# SLIT2 Slit homolog 2 protein, Macaca mulatta

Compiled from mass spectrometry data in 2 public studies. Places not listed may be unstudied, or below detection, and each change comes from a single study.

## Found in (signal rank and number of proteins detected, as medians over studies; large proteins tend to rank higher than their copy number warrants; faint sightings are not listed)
• seminal plasma: rank 750 of 1600 (1 study)
• hypothalamus: rank 2000 of 6100 (1 study)
• hippocampus: rank 1900 of 5800 (1 study)
• superior temporal gyrus: rank 2600 of 6000 (1 study)
• aortic arch: rank 2700 of 4800 (1 study)
• adrenal gland: rank 3400 of 7100 (1 study)